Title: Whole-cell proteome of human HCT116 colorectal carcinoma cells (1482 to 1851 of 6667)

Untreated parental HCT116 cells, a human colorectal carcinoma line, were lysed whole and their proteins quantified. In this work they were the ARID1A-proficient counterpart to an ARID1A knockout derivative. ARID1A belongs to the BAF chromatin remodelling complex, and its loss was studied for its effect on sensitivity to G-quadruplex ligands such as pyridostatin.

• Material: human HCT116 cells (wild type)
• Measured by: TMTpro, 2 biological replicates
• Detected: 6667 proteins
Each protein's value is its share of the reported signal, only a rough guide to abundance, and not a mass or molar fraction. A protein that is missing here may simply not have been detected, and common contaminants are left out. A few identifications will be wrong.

rank,gene,name,abundance (%)
1482,APRT,Adenine phosphoribosyltransferase,0.018
1483,ATP5PB,"ATP synthase peripheral stalk subunit b, mitochondrial",0.018
1484,YKT6,Synaptobrevin homolog YKT6,0.018
1485,ARHGEF16,Rho guanine nucleotide exchange factor 16,0.018
1486,INTS1,Integrator complex subunit 1,0.018
1487,LACTB2,Endoribonuclease LACTB2,0.018
1488,SDAD1,Protein SDA1 homolog,0.018
1489,MRPS22,Small ribosomal subunit protein mS22,0.018
1490,RECQL,ATP-dependent DNA helicase Q1,0.018
1491,LPCAT1,Lysophosphatidylcholine acyltransferase 1,0.018
1492,VANGL1,Vang-like protein 1,0.018
1493,SPTLC1,Serine palmitoyltransferase 1,0.018
1494,SRPRB,Signal recognition particle receptor subunit beta,0.018
1495,YLPM1,YLP motif-containing protein 1,0.018
1496,CIRBP,Cold-inducible RNA-binding protein,0.018
1497,GLUL,Glutamine synthetase,0.018
1498,VAC14,Protein VAC14 homolog,0.018
1499,PSMA2,Proteasome subunit alpha type-2,0.018
1500,CAPNS1,Calpain small subunit 1,0.018
1501,RPL27,Large ribosomal subunit protein eL27,0.018
1502,RNH1,Ribonuclease inhibitor,0.018
1503,ATG7,Ubiquitin-like modifier-activating enzyme ATG7,0.018
1504,UTP11,Probable U3 small nucleolar RNA-associated protein 11,0.018
1505,PCID2,PCI domain-containing protein 2,0.018
1506,FUCA2,Plasma alpha-L-fucosidase,0.018
1507,COPS4,COP9 signalosome complex subunit 4,0.018
1508,PSMB3,Proteasome subunit beta type-3,0.018
1509,OXSR1,Serine/threonine-protein kinase OSR1,0.017
1510,MAP2K4,Dual specificity mitogen-activated protein kinase kinase 4,0.017
1511,CPNE2,Copine-2,0.017
1512,CLINT1,Clathrin interactor 1,0.017
1513,GALE,UDP-glucose 4-epimerase,0.017
1514,SAP30BP,SAP30-binding protein,0.017
1515,GNL3L,Guanine nucleotide-binding protein-like 3-like protein,0.017
1516,EIF1AX,"Eukaryotic translation initiation factor 1A, X-chromosomal",0.017
1517,ASH2L,Set1/Ash2 histone methyltransferase complex subunit ASH2,0.017
1518,CA2,Carbonic anhydrase 2,0.017
1519,IST1,IST1 homolog,0.017
1520,MRPL40,Large ribosomal subunit protein mL40,0.017
1521,ABCB10,"ATP-binding cassette sub-family B member 10, mitochondrial",0.017
1522,SRM,Spermidine synthase,0.017
1523,RHPN2,Rhophilin-2,0.017
1524,DNAJC8,DnaJ homolog subfamily C member 8,0.017
1525,WDR33,pre-mRNA 3' end processing protein WDR33,0.017
1526,ATP5IF1,"ATPase inhibitor, mitochondrial",0.017
1527,SF1,Splicing factor 1,0.017
1528,KIF15,Kinesin-like protein KIF15,0.017
1529,TWF2,Twinfilin-2,0.017
1530,TYMP,Thymidine phosphorylase,0.017
1531,CAT,Catalase,0.017
1532,RANBP1,Ran-specific GTPase-activating protein,0.017
1533,FANCD2,Fanconi anemia group D2 protein,0.017
1534,BAIAP2L1,BAR/IMD domain-containing adapter protein 2-like 1,0.017
1535,SLC16A3,Monocarboxylate transporter 4,0.017
1536,MON2,Protein MON2 homolog,0.017
1537,STAG2,Cohesin subunit SA-2,0.017
1538,UBE2L3,Ubiquitin-conjugating enzyme E2 L3,0.017
1539,MRPS7,Small ribosomal subunit protein uS7m,0.017
1540,RPL22,Large ribosomal subunit protein eL22,0.017
1541,CENPF,Centromere protein F,0.017
1542,EHBP1L1,EH domain-binding protein 1-like protein 1,0.017
1543,NDUFA9,"NADH dehydrogenase [ubiquinone] 1 alpha subcomplex subunit 9, mitochondrial",0.017
1544,KIFBP,KIF-binding protein,0.017
1545,PSMD5,26S proteasome non-ATPase regulatory subunit 5,0.017
1546,CIAPIN1,Anamorsin,0.017
1547,MRPS10,Small ribosomal subunit protein uS10m,0.017
1548,RHEB,GTP-binding protein Rheb,0.017
1549,RAD50,DNA repair protein RAD50,0.017
1550,GEMIN4,Gem-associated protein 4,0.017
1551,FERMT2,Fermitin family homolog 2,0.017
1552,ACSL3,Fatty acid CoA ligase Acsl3,0.017
1553,EBNA1BP2,Probable rRNA-processing protein EBP2,0.017
1554,RTF1,RNA polymerase-associated protein RTF1 homolog,0.017
1555,NOL6,Nucleolar protein 6,0.017
1556,TWF1,Twinfilin-1,0.017
1557,HGS,Hepatocyte growth factor-regulated tyrosine kinase substrate,0.017
1558,ERI3,ERI1 exoribonuclease 3,0.017
1559,WRNIP1,ATPase WRNIP1,0.017
1560,PICALM,Phosphatidylinositol-binding clathrin assembly protein,0.017
1561,GRHPR,Glyoxylate reductase/hydroxypyruvate reductase,0.017
1562,PSMD7,26S proteasome non-ATPase regulatory subunit 7,0.017
1563,POLR1C,DNA-directed RNA polymerases I and III subunit RPAC1,0.017
1564,POLR1B,DNA-directed RNA polymerase I subunit RPA2,0.017
1565,OTUD6B,Deubiquitinase OTUD6B,0.017
1566,ISG15,Ubiquitin-like protein ISG15,0.017
1567,MTHFD2,"Bifunctional methylenetetrahydrofolate dehydrogenase/cyclohydrolase, mitochondrial",0.017
1568,PPP1R10,Serine/threonine-protein phosphatase 1 regulatory subunit 10,0.017
1569,GNL1,Guanine nucleotide-binding protein-like 1,0.017
1570,AKAP13,A-kinase anchor protein 13,0.017
1571,ARHGEF7,Rho guanine nucleotide exchange factor 7,0.017
1572,ATP5MJ,"ATP synthase F(0) complex subunit j, mitochondrial",0.017
1573,EEF1A2,Elongation factor 1-alpha 2,0.017
1574,RAB5C,Ras-related protein Rab-5C,0.017
1575,TSNAX,Translin-associated protein X,0.017
1576,SPTBN2,"Spectrin beta chain, non-erythrocytic 2",0.017
1577,SNRPG,Small nuclear ribonucleoprotein G,0.017
1578,AP1M2,AP-1 complex subunit mu-2,0.017
1579,PTMA,Prothymosin alpha,0.017
1580,TAF15,TATA-binding protein-associated factor 2N,0.017
1581,SMYD5,Protein-lysine N-trimethyltransferase SMYD5,0.017
1582,DCAF13,DDB1- and CUL4-associated factor 13,0.017
1583,POMP,Proteasome maturation protein,0.017
1584,SEC16A,Protein transport protein Sec16A,0.017
1585,PM20D2,Xaa-Arg dipeptidase,0.017
1586,FAR1,Fatty acyl-CoA reductase 1,0.017
1587,ALYREF,THO complex subunit 4,0.017
1588,CHAF1A,Chromatin assembly factor 1 subunit A,0.017
1589,UBXN7,UBX domain-containing protein 7,0.017
1590,PI4KA,Phosphatidylinositol 4-kinase alpha,0.017
1591,MAP1S,Microtubule-associated protein 1S,0.017
1592,CORO1B,Coronin-1B,0.017
1593,METTL14,N(6)-adenosine-methyltransferase non-catalytic subunit METTL14,0.017
1594,SUPV3L1,"ATP-dependent RNA helicase SUPV3L1, mitochondrial",0.016
1595,PSMD8,26S proteasome non-ATPase regulatory subunit 8,0.016
1596,ECE1,Endothelin-converting enzyme 1,0.016
1597,RPA3,Replication protein A 14 kDa subunit,0.016
1598,NACA,Nascent polypeptide-associated complex subunit alpha,0.016
1599,MYO9B,Unconventional myosin-IXb,0.016
1600,COPS6,COP9 signalosome complex subunit 6,0.016
1601,TBCB,Tubulin-folding cofactor B,0.016
1602,CCDC47,PAT complex subunit CCDC47,0.016
1603,MAIP1,"m-AAA protease-interacting protein 1, mitochondrial",0.016
1604,EXOSC2,Exosome complex component RRP4,0.016
1605,ARFIP1,Arfaptin-1,0.016
1606,SMARCD2,SWI/SNF-related matrix-associated actin-dependent regulator of chromatin subfamily D member 2,0.016
1607,TRIM33,E3 ubiquitin-protein ligase TRIM33,0.016
1608,GAR1,H/ACA ribonucleoprotein complex subunit 1,0.016
1609,TRMT5,tRNA (guanine(37)-N(1))-methyltransferase,0.016
1610,SMG1,Serine/threonine-protein kinase SMG1,0.016
1611,WDR46,WD repeat-containing protein 46,0.016
1612,DGKA,Diacylglycerol kinase alpha,0.016
1613,GOPC,Golgi-associated PDZ and coiled-coil motif-containing protein,0.016
1614,PTPN12,Tyrosine-protein phosphatase non-receptor type 12,0.016
1615,MAD1L1,Mitotic spindle assembly checkpoint protein MAD1,0.016
1616,RIN1,Ras and Rab interactor 1,0.016
1617,SLC39A10,Zinc transporter ZIP10,0.016
1618,RPS20,Small ribosomal subunit protein uS10,0.016
1619,FASTKD2,"FAST kinase domain-containing protein 2, mitochondrial",0.016
1620,EIF4B,Eukaryotic translation initiation factor 4B,0.016
1621,DDX49,Probable ATP-dependent RNA helicase DDX49,0.016
1622,DHFR,Dihydrofolate reductase,0.016
1623,GTF2B,Transcription initiation factor IIB,0.016
1624,POLA1,DNA polymerase alpha catalytic subunit,0.016
1625,PFN2,Profilin-2,0.016
1626,PSMG2,Proteasome assembly chaperone 2,0.016
1627,DHX40,Probable ATP-dependent RNA helicase DHX40,0.016
1628,ARHGAP12,Rho GTPase-activating protein 12,0.016
1629,SRSF11,Serine/arginine-rich splicing factor 11,0.016
1630,TNPO2,Transportin-2,0.016
1631,ASL,Argininosuccinate lyase,0.016
1632,LRPAP1,Alpha-2-macroglobulin receptor-associated protein,0.016
1633,LIG3,DNA ligase 3,0.016
1634,CTDSPL2,CTD small phosphatase-like protein 2,0.016
1635,PSAP,Prosaposin,0.016
1636,RPP30,Ribonuclease P protein subunit p30,0.016
1637,CDH1,Cadherin-1,0.016
1638,ITGA3,Integrin alpha-3,0.016
1639,KIF2A,Kinesin-like protein KIF2A,0.016
1640,EDC3,Enhancer of mRNA-decapping protein 3,0.016
1641,TIAL1,Nucleolysin TIAR,0.016
1642,STAM2,Signal transducing adapter molecule 2,0.016
1643,S100A6,Protein S100-A6,0.016
1644,VAT1,Synaptic vesicle membrane protein VAT-1 homolog,0.016
1645,DPYSL2,Dihydropyrimidinase-related protein 2,0.016
1646,FECH,"Ferrochelatase, mitochondrial",0.016
1647,PRIM1,DNA primase small subunit,0.016
1648,CHD1L,Chromodomain-helicase-DNA-binding protein 1-like,0.016
1649,EIF2D,Eukaryotic translation initiation factor 2D,0.016
1650,RPL22L1,Ribosomal protein eL22-like,0.016
1651,KRT7,KRT7 protein,0.016
1652,MMS22L,Protein MMS22-like,0.016
1653,UTP18,U3 small nucleolar RNA-associated protein 18 homolog,0.016
1654,POLR1G,DNA-directed RNA polymerase I subunit RPA34,0.016
1655,MRPL47,Large ribosomal subunit protein uL29m,0.016
1656,AP3S1,AP-3 complex subunit sigma-1,0.016
1657,PDHX,"Pyruvate dehydrogenase protein X component, mitochondrial",0.016
1658,USP34,Ubiquitin carboxyl-terminal hydrolase 34,0.016
1659,REPS1,RalBP1-associated Eps domain-containing protein 1,0.016
1660,DDAH1,"N(G),N(G)-dimethylarginine dimethylaminohydrolase 1",0.016
1661,UBLCP1,Ubiquitin-like domain-containing CTD phosphatase 1,0.016
1662,NCLN,BOS complex subunit NCLN,0.016
1663,ZYX,Zyxin,0.016
1664,RPF1,Ribosome production factor 1,0.016
1665,BLVRA,Biliverdin reductase A,0.016
1666,SNCG,Gamma-synuclein,0.016
1667,AGK,"Acylglycerol kinase, mitochondrial",0.016
1668,GSS,Glutathione synthetase,0.016
1669,IWS1,Protein IWS1 homolog,0.016
1670,TM9SF3,Transmembrane 9 superfamily member 3,0.016
1671,PTPN6,Tyrosine-protein phosphatase non-receptor type 6,0.016
1672,NMT1,Glycylpeptide N-tetradecanoyltransferase 1,0.016
1673,MAN2A1,Alpha-mannosidase 2,0.016
1674,PSMA4,Proteasome subunit alpha type-4,0.016
1675,CPSF6,Cleavage and polyadenylation specificity factor subunit 6,0.016
1676,WDR70,WD repeat-containing protein 70,0.016
1677,PRRC2A,Protein PRRC2A,0.016
1678,PANK4,4'-phosphopantetheine phosphatase,0.016
1679,URB2,Unhealthy ribosome biogenesis protein 2 homolog,0.016
1680,PSMB2,Proteasome subunit beta type-2,0.016
1681,TRIP10,Cdc42-interacting protein 4,0.016
1682,TMF1,TATA element modulatory factor,0.016
1683,SMARCC2,SWI/SNF complex subunit SMARCC2,0.015
1684,ATG16L1,Autophagy-related protein 16-1,0.015
1685,TBL2,Transducin beta-like protein 2,0.015
1686,TUBGCP3,Gamma-tubulin complex component 3,0.015
1687,FAM114A2,Protein FAM114A2,0.015
1688,GALK1,Galactokinase,0.015
1689,LZTFL1,Leucine zipper transcription factor-like protein 1,0.015
1690,ANAPC1,Anaphase-promoting complex subunit 1,0.015
1691,EIF4E,Eukaryotic translation initiation factor 4E,0.015
1692,AKR1B1,Aldo-keto reductase family 1 member B1,0.015
1693,MED17,Mediator of RNA polymerase II transcription subunit 17,0.015
1694,NENF,Neudesin,0.015
1695,ISOC1,Isochorismatase domain-containing protein 1,0.015
1696,NCAPH,Condensin complex subunit 2,0.015
1697,ANKRD28,Serine/threonine-protein phosphatase 6 regulatory ankyrin repeat subunit A,0.015
1698,ATXN2,Ataxin-2,0.015
1699,CNBP,CCHC-type zinc finger nucleic acid binding protein,0.015
1700,ARHGEF10,Rho guanine nucleotide exchange factor 10,0.015
1701,PIK3R4,Phosphoinositide 3-kinase regulatory subunit 4,0.015
1702,SLC25A22,Mitochondrial glutamate carrier 1,0.015
1703,AKR7A2,Aflatoxin B1 aldehyde reductase member 2,0.015
1704,SRI,Sorcin,0.015
1705,LARP7,La-related protein 7,0.015
1706,DPP7,Dipeptidyl peptidase 2,0.015
1707,SLC27A2,Long-chain fatty acid transport protein 2,0.015
1708,DLG1,Disks large homolog 1,0.015
1709,HNRNPA0,Heterogeneous nuclear ribonucleoprotein A0,0.015
1710,THOC1,THO complex subunit 1,0.015
1711,CARMIL1,F-actin-uncapping protein LRRC16A,0.015
1712,UBE4A,Ubiquitin conjugation factor E4 A,0.015
1713,VAV2,Guanine nucleotide exchange factor VAV2,0.015
1714,NDUFA12,NADH dehydrogenase [ubiquinone] 1 alpha subcomplex subunit 12,0.015
1715,ERAL1,"GTPase Era, mitochondrial",0.015
1716,PCM1,Pericentriolar material 1 protein,0.015
1717,CAPZA1,F-actin-capping protein subunit alpha-1,0.015
1718,KIF21A,Kinesin-like protein KIF21A,0.015
1719,ACTR2,Actin-related protein 2,0.015
1720,HERC2,E3 ubiquitin-protein ligase HERC2,0.015
1721,MAPRE1,Microtubule-associated protein RP/EB family member 1,0.015
1722,SAP18,Histone deacetylase complex subunit SAP18,0.015
1723,PDCD4,Programmed cell death protein 4,0.015
1724,POGLUT3,Protein O-glucosyltransferase 3,0.015
1725,ZRANB2,Zinc finger Ran-binding domain-containing protein 2,0.015
1726,MAPT,Microtubule-associated protein tau,0.015
1727,CDC23,Cell division cycle protein 23 homolog,0.015
1728,ZPR1,Zinc finger protein ZPR1,0.015
1729,UBE2S,Ubiquitin-conjugating enzyme E2 S,0.015
1730,EFL1,Elongation factor-like GTPase 1,0.015
1731,TXNL4A,Thioredoxin-like protein 4A,0.015
1732,SEC24B,Protein transport protein Sec24B,0.015
1733,TMEM87A,Transmembrane protein 87A,0.015
1734,BAG4,BAG family molecular chaperone regulator 4,0.015
1735,SNW1,SNW domain-containing protein 1,0.015
1736,ILVBL,2-hydroxyacyl-CoA lyase 2,0.015
1737,BPNT2,"Golgi-resident adenosine 3',5'-bisphosphate 3'-phosphatase",0.015
1738,TRUB1,Pseudouridylate synthase TRUB1,0.015
1739,SEPTIN10,Septin-10,0.015
1740,SF3A2,Splicing factor 3A subunit 2,0.015
1741,SNRPB,Small nuclear ribonucleoprotein-associated proteins B and B',0.015
1742,RAB8A,Ras-related protein Rab-8A,0.015
1743,MAPK1,Mitogen-activated protein kinase 1,0.015
1744,RPL31,Large ribosomal subunit protein eL31,0.015
1745,MAOB,Amine oxidase [flavin-containing] B,0.015
1746,SYAP1,Synapse-associated protein 1,0.015
1747,COG5,Conserved oligomeric Golgi complex subunit 5,0.015
1748,CBX1,Chromobox protein homolog 1,0.015
1749,CYP51A1,Lanosterol 14-alpha demethylase,0.015
1750,GRIPAP1,GRIP1-associated protein 1,0.015
1751,ARL1,ADP-ribosylation factor-like protein 1,0.015
1752,DHX57,Putative ATP-dependent RNA helicase DHX57,0.015
1753,NUP58,Nucleoporin p58/p45,0.015
1754,REXO2,"Oligoribonuclease, mitochondrial",0.015
1755,PGRMC1,Membrane-associated progesterone receptor component 1,0.015
1756,ELOB,Elongin-B,0.015
1757,MACROH2A2,Core histone macro-H2A.2,0.015
1758,ERH,Enhancer of rudimentary homolog,0.015
1759,TXLNA,Alpha-taxilin,0.015
1760,CCAR1,Cell division cycle and apoptosis regulator protein 1,0.015
1761,CSNK2A2,Casein kinase II subunit alpha',0.015
1762,PRPF38B,Pre-mRNA-splicing factor 38B,0.015
1763,SACM1L,Phosphatidylinositol-3-phosphatase SAC1,0.015
1764,SEC63,Translocation protein SEC63 homolog,0.015
1765,GGCT,Gamma-glutamylcyclotransferase,0.015
1766,TRMT1,tRNA (guanine(26)-N(2))-dimethyltransferase,0.015
1767,AGO2,Protein argonaute-2,0.015
1768,GSDMD,Gasdermin-D,0.015
1769,ERLIN1,Erlin-1,0.015
1770,DDX56,Probable ATP-dependent RNA helicase DDX56,0.015
1771,HDDC2,5'-deoxynucleotidase HDDC2,0.015
1772,DCXR,L-xylulose reductase,0.015
1773,IDH2,"Isocitrate dehydrogenase [NADP], mitochondrial",0.015
1774,CDK12,Cyclin-dependent kinase 12,0.015
1775,CNN3,Calponin-3,0.015
1776,SETD7,Histone-lysine N-methyltransferase SETD7,0.015
1777,PDE12,"2',5'-phosphodiesterase 12",0.015
1778,MPST,3-mercaptopyruvate sulfurtransferase,0.015
1779,KPNA3,Importin subunit alpha-4,0.015
1780,GRWD1,Glutamate-rich WD repeat-containing protein 1,0.015
1781,TEX10,Testis-expressed protein 10,0.015
1782,MRPL14,Large ribosomal subunit protein uL14m,0.015
1783,SUN1,SUN domain-containing protein 1,0.015
1784,DCTPP1,dCTP pyrophosphatase 1,0.015
1785,TTC27,Tetratricopeptide repeat protein 27,0.015
1786,MRPL28,Large ribosomal subunit protein bL28m,0.015
1787,CFAP20,Cilia- and flagella-associated protein 20,0.015
1788,GNAS,Guanine nucleotide-binding protein G(s) subunit alpha isoforms XLas,0.015
1789,RNASEH2A,Ribonuclease H2 subunit A,0.015
1790,TELO2,Telomere length regulation protein TEL2 homolog,0.015
1791,DIS3L2,DIS3-like exonuclease 2,0.015
1792,ERLIN2,Erlin-2,0.015
1793,ATP5PF,"ATP synthase peripheral stalk subunit F6, mitochondrial",0.015
1794,NFKB1,Nuclear factor NF-kappa-B p105 subunit,0.015
1795,SMARCE1,SWI/SNF-related matrix-associated actin-dependent regulator of chromatin subfamily E member 1,0.014
1796,BLVRB,Flavin reductase (NADPH),0.014
1797,ACADSB,"Short/branched chain specific acyl-CoA dehydrogenase, mitochondrial",0.014
1798,DIDO1,Death-inducer obliterator 1,0.014
1799,SUCLG1,"Succinate--CoA ligase [ADP/GDP-forming] subunit alpha, mitochondrial",0.014
1800,COG6,Conserved oligomeric Golgi complex subunit 6,0.014
1801,ARPC4,Actin-related protein 2/3 complex subunit 4,0.014
1802,ARL2,ADP-ribosylation factor-like protein 2,0.014
1803,MRPL13,Large ribosomal subunit protein uL13m,0.014
1804,RIDA,2-iminobutanoate/2-iminopropanoate deaminase,0.014
1805,BUB3,Mitotic checkpoint protein BUB3,0.014
1806,MAK16,Protein MAK16 homolog,0.014
1807,PPP1R9B,Neurabin-2,0.014
1808,PPAN,Suppressor of SWI4 1 homolog,0.014
1809,PPFIA1,Liprin-alpha-1,0.014
1810,RAE1,mRNA export factor RAE1,0.014
1811,CMAS,N-acylneuraminate cytidylyltransferase,0.014
1812,TATDN1,Deoxyribonuclease TATDN1,0.014
1813,LRWD1,Leucine-rich repeat and WD repeat-containing protein 1,0.014
1814,HEATR5B,HEAT repeat-containing protein 5B,0.014
1815,SNX1,Sorting nexin-1,0.014
1816,FHOD1,FH1/FH2 domain-containing protein 1,0.014
1817,UPF2,Regulator of nonsense transcripts 2,0.014
1818,EIF2B3,Translation initiation factor eIF2B subunit gamma,0.014
1819,GNS,N-acetylglucosamine-6-sulfatase,0.014
1820,MYO5B,Unconventional myosin-Vb,0.014
1821,TFIP11,Tuftelin-interacting protein 11,0.014
1822,BAG3,BAG family molecular chaperone regulator 3,0.014
1823,RNGTT,mRNA-capping enzyme,0.014
1824,MAP2K2,Dual specificity mitogen-activated protein kinase kinase 2,0.014
1825,MSI2,RNA-binding protein Musashi homolog 2,0.014
1826,P4HA1,Prolyl 4-hydroxylase subunit alpha-1,0.014
1827,HAUS3,HAUS augmin-like complex subunit 3,0.014
1828,TRIOBP,TRIO and F-actin-binding protein,0.014
1829,SLC7A5,Large neutral amino acids transporter small subunit 1,0.014
1830,RBBP6,E3 ubiquitin-protein ligase RBBP6,0.014
1831,WRN,Bifunctional 3'-5' exonuclease/ATP-dependent helicase WRN,0.014
1832,ATG3,Ubiquitin-like-conjugating enzyme ATG3,0.014
1833,NPM3,Nucleoplasmin-3,0.014
1834,NHP2,H/ACA ribonucleoprotein complex subunit 2,0.014
1835,NT5C2,Cytosolic purine 5'-nucleotidase,0.014
1836,GNPDA2,Glucosamine-6-phosphate deaminase 2,0.014
1837,AASDHPPT,L-aminoadipate-semialdehyde dehydrogenase-phosphopantetheinyl transferase,0.014
1838,COMT,Catechol O-methyltransferase,0.014
1839,GFUS,GDP-L-fucose synthase,0.014
1840,SEC23B,Protein transport protein Sec23B,0.014
1841,MYO5A,Unconventional myosin-Va,0.014
1842,MRPL24,Large ribosomal subunit protein uL24m,0.014
1843,ENO2,Gamma-enolase,0.014
1844,TPMT,Thiopurine S-methyltransferase,0.014
1845,CTCF,Transcriptional repressor CTCF,0.014
1846,CDC73,Parafibromin,0.014
1847,MRRF,"Ribosome-recycling factor, mitochondrial",0.014
1848,MAD2L1,Mitotic spindle assembly checkpoint protein MAD2A,0.014
1849,DPF2,Zinc finger protein ubi-d4,0.014
1850,FKBP10,Peptidyl-prolyl cis-trans isomerase FKBP10,0.014
1851,ARF6,ADP-ribosylation factor 6,0.014